Glutamyl-tRNA synthetase (GluRS-m), Drosophila melanogaster [Q9VV59]

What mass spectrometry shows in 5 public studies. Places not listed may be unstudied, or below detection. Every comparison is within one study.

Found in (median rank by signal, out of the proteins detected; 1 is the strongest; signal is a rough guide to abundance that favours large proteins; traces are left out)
flight muscle; no. 1600 of 2200 (1 study)
testis; no. 2500 of 5700 (1 study)
S2R+ cells; no. 2300 of 4200 (1 study)
prepupa; no. 4700 of 6900 (1 study)

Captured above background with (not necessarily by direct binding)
formaldehyde crosslinked vs non-crosslinked — oligo-dT polyA+ RNA pull-downs from Drosophila S2 cells — quantified only in FA (n=3)